# Homo sapiens SHD, SH2 domain-containing adapter protein D [Q96IW2]

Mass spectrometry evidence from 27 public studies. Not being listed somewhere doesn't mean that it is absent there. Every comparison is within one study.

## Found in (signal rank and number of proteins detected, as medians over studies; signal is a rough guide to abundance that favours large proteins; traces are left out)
  NB1 cells | no. 1500 of 8300 (2 studies, 1300 to 1600)
  MAST109 cells | no. 2700 of 8700 (1 study)
  myotubes | no. 1400 of 2100 (1 study)
  motor cortex | no. 1700 of 3000 (1 study)
  SH-SY5Y cells | no. 3000 of 7500 (10 studies, middle half 2600 to 3200)
  SK-N-BE(2)-C cells | no. 2600 of 4700 (1 study)
  BE(2)-C cells | no. 3500 of 7400 (1 study)
  KCNR cells | no. 3800 of 8700 (1 study)
  iPSC-derived neural cells | no. 3900 of 8300 (1 study)
  iPSC-derived neuronal cells | no. 4200 of 7600 (1 study)
  COR-L24 cells | no. 4800 of 8500 (1 study)
  Mast97 cells | no. 5000 of 8700 (1 study)
  iPSC-derived dopaminergic neurons | no. 5500 of 8800 (1 study)
  Merkel cell carcinoma xenograft tumor (Homo sapiens with Mus musculus) | no. 7100 of 11000 (1 study)

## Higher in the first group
  H9 human embryonic stem cells differentiating into induced neurons by NGN2 induction | day 1 vs day 0 of neuronal differentiation | 1.5x (n=2)
  H9 human embryonic stem cells differentiating into induced neurons by NGN2 induction | day 2 vs day 0 of neuronal differentiation | 2.1x (n=2)
  H9 human embryonic stem cells differentiating into induced neurons by NGN2 induction | day 4 vs day 0 of neuronal differentiation | 6.8x (n=2)
  H9 human embryonic stem cells differentiating into induced neurons by NGN2 induction | day 6 vs day 0 of neuronal differentiation | 10x (n=2); this study has 3 more such comparisons
  human iPSC-derived cells carrying doxycycline-inducible NGN2, cultured feeder-free | day 7 of neuronal induction vs undifferentiated iPSCs | quantified only in Day 7 neurons (n=3)
  human KOLF2.1J iPSCs differentiated into neurons in culture | day 7 of neuronal differentiation vs undifferentiated iPSCs | 2.8x (n=5)
  human KOLF2.1J iPSCs differentiated into neurons in culture | day 10 of neuronal differentiation vs undifferentiated iPSCs | 3.8x (n=5)
  human KOLF2.1J iPSCs differentiated into neurons in culture | day 14 of neuronal differentiation vs undifferentiated iPSCs | 2.8x (n=5)
  human KOLF2.1J iPSCs differentiated into neurons in culture | day 21 of neuronal differentiation vs undifferentiated iPSCs | 3.1x (n=5)
  human KOLF2.1J iPSCs differentiated into neurons in culture | day 28 of neuronal differentiation vs undifferentiated iPSCs | 3.3x (n=5)
  immortalized human KM155C25 skeletal muscle satellite cells | differentiation day 1 (24 h) vs proliferating myoblasts (day -1) | 1.7x (n=3)
  immortalized human KM155C25 skeletal muscle satellite cells | differentiation day 2 (48 h) vs proliferating myoblasts (day -1) | 3.7x (n=3)
  immortalized human KM155C25 skeletal muscle satellite cells | differentiation day 3 (72 h) vs proliferating myoblasts (day -1) | 4.3x (n=3)
  immortalized human KM155C25 skeletal muscle satellite cells | differentiation day 4 (96 h) vs proliferating myoblasts (day -1) | 4.1x (n=3)
  immortalized human skeletal muscle cells (7304.1 line) in differentiation medium vs immortalized human skeletal muscle cells (7304.1 line) in proliferation medium | differentiation medium vs proliferation medium | quantified only in differentiated control (n=3)
  conditioned medium of immortalized Duchenne muscular dystrophy human myotubes | SETDB1 knockdown vs control siRNA, untreated | 12x (n=3)
  human SH-SY5Y neuroblastoma cells | retinoic acid (7 days) vs vehicle | quantified only in RA 7 d (n=3)
  human SH-SY5Y neuroblastoma cells | differentiated vs undifferentiated, wild type | 1.7x (n=3)

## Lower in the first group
  human Hep3B hepatoma cells with endogenous PNPLA3 (HiBiT-tagged) | PNPLA3-I148M vs wild-type PNPLA3 | 1.7x (n=8)
  human Hep3B hepatoma cells with endogenous PNPLA3 (HiBiT-tagged) | PNPLA3-I148M vs wild-type PNPLA3, both treated with oleic acid for 16 h | 1.6x (n=8)
  day-12 induced neurons derived from human H9 embryonic stem cells | ATG12 knockout vs wild type | 1.5x (n=3)
  human NB1 neuroblastoma cells | ALKAL2 (24 h) vs untreated | 1.3x (n=2)
  human SH-SY5Y neuroblastoma cells | FT671 vs DMSO, undifferentiated | 1.7x (n=3)
  human SH-SY5Y neuroblastoma cells | retinoic acid in 10% FBS for 6 days vs undifferentiated | 1.8x (n=3)
  human SH-SY5Y neuroblastoma cells | retinoic acid then retinoic acid plus TPA in 10% FBS for 6 days vs undifferentiated | 2.8x (n=3)
  human SH-SY5Y neuroblastoma cells | retinoic acid then retinoic acid plus TPA in 3% FBS for 6 days vs undifferentiated | 2.2x (n=3)
  human WERI-RB1 retinoblastoma cells | etoposide-resistant WERI-ETOR vs parental WERI-RB1 | 1.7x (n=5)